**PF3D7_0606200, Ubiquitin-conjugating enzyme E2 PEX4, putative, Plasmodium falciparum**

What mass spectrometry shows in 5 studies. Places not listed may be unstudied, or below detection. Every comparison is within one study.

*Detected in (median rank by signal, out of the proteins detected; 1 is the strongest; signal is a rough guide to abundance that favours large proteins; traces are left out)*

• stage V gametocytes: no. 800 of 2300 (1 study)
• cultured cells (Plasmodium falciparum with Homo sapiens): no. 1200 of 2500 (1 study)
• asexual blood stage (Plasmodium falciparum with Homo sapiens): no. 2000 of 5900 (1 study)
• cultured cells: no. 1700 of 3800 (2 studies, 1300 to 2100)
• gametocytes: no. 2500 of 4700 (1 study)

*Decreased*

• GD1 knockout vs wild type, day 5 [Plasmodium falciparum gametocytes in cultured human red blood cells]: 1.5× (n=5)